# NAGLU N-acetyl-alpha-glucosaminidase, Sus scrofa

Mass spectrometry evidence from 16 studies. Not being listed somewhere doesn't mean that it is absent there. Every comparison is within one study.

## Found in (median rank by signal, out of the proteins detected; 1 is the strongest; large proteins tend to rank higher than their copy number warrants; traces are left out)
stomach fundus	rank 740 of 2400 (1 study)
anterior pituitary cells	rank 1300 of 6400 (1 study)
granulosa cells	rank 980 of 3700 (2 studies, 920 to 1000)
kidney	rank 980 of 3300 (1 study)
endometrium	rank 1400 of 5100 (1 study)
breast	rank 960 of 2200 (1 study)
liver	rank 1400 of 3700 (2 studies, 1300 to 1600)
lung	rank 2200 of 6100 (1 study)
pancreatic ductal organoids	rank 2600 of 8300 (1 study)
lung	rank 2200 of 4600 (1 study)
pancreas	rank 2700 of 6500 (2 studies, 2400 to 2900)
longissimus dorsi muscle	rank 2500 of 5100 (1 study)
stomach pylorus	rank 2000 of 3000 (1 study)
duodenum	rank 2400 of 3500 (1 study)

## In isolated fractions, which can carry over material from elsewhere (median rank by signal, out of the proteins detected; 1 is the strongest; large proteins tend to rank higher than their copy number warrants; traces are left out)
breast, decellularized extracellular matrix	rank 210 of 1300 (1 study)

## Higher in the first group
abdominal sepsis with early APRV vs sham laparotomy — blood plasma of female Yorkshire pigs depleted of abundant proteins, 36 h into the experiment — 1.6× (n=4)

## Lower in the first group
6 months vs 0 months old, large-body Lijiang pigs — longissimus dorsi muscle of large-body Lijiang pigs — 2.3× (n=3)
6 months vs 0 months old, small-body Lijiang pigs — longissimus dorsi muscle of small-body Lijiang pigs — 2.1× (n=3)